Title: CD630_30180, Oxidoreductase in Clostridioides difficile [Q184K9]

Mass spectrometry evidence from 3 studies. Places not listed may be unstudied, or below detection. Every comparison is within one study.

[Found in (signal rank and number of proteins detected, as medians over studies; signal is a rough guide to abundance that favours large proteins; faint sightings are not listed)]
cultured cells: #370 of 1700 (2 studies, 350 to 390)
cultured cells (Clostridioides difficile with Agathobacter rectalis): #450 of 1700 (1 study)

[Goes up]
spores vs vegetative cells — spores of Clostridioides difficile 630 vs vegetative cells of Clostridioides difficile 630 grown in culture — 1.8× (n=3)